# Schizosaccharomyces pombe Lanosterol 14-alpha demethylase erg11 (erg11)

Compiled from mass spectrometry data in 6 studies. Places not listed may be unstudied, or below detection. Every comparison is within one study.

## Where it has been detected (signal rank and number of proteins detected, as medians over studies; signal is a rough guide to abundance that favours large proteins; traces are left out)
- cultured cells [no. 440 of 1800 (4 studies, 260 to 600)]

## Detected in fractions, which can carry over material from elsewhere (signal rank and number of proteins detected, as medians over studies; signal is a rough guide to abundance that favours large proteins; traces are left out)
- cultured cells, culture medium [no. 550 of 2800 (1 study)]

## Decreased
- phosphate-free medium for 8 h vs before starvation — Schizosaccharomyces pombe whole-cell lysates — 1.9x
- phosphate-free medium for 12 h vs before starvation — Schizosaccharomyces pombe whole-cell lysates — 3.3x
- phosphate-free medium for 24 h vs before starvation — Schizosaccharomyces pombe whole-cell lysates — 8.3x